**At3g33530, Transducin family protein / WD-40 repeat family protein in Arabidopsis thaliana**

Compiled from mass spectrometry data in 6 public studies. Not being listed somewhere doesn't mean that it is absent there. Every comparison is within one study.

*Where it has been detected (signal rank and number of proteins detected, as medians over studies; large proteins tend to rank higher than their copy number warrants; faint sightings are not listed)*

leaf epidermis	#1700 of 3700 (1 study)
root	#3300 of 7100 (2 studies, 2900 to 3800)
seed	#4400 of 7800 (1 study)
whole plant	#5400 of 8500 (2 studies, 4100 to 6700)

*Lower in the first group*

carbon starvation vs control with carbon [Arabidopsis thaliana Col-0 plants]: 1.6x (n=4)
nitrogen starvation vs control with nitrogen, in atg7 knockout [Arabidopsis thaliana plants]: 1.7x (n=4)